**SLC35E3 Solute carrier family 35 member E3 in Homo sapiens [Q7Z769]**

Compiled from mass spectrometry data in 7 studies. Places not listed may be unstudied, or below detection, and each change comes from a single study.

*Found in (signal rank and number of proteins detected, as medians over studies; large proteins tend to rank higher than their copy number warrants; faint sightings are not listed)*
- IMR-90 cells	no. 1100 of 7500 (1 study)

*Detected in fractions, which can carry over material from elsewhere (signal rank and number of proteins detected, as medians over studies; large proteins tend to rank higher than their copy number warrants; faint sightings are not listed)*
- IMR-90 cells, soluble fraction	no. 610 of 7100 (1 study)
- NGP cells, plasma membrane	no. 1400 of 5500 (1 study)

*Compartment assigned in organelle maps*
- endoplasmic reticulum lumen	HEK293 cells

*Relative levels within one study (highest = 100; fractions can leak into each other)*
- SUP-B15 cells 100, COG-LL-355h cells 59, TMD5 cells 54, MHH-CALL-4 cells 49, down to BE-13 cells 8

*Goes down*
- in vitro differentiated human SGBS adipocytes | 10 µM TBBPS vs DMSO (4 days) | 1.6x (n=4)
- tissue-engineered human veins | reconditioning with whole blood vs decellularized | 1.5x (n=15)

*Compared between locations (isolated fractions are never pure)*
- Homo sapiens CD4+ T cells | nucleus vs cytosol, resting cells | 2.5x lower (n=3)
- Homo sapiens CD4+ T cells | membrane/organelle fraction vs cytosol, resting cells | 3.4x lower (n=3)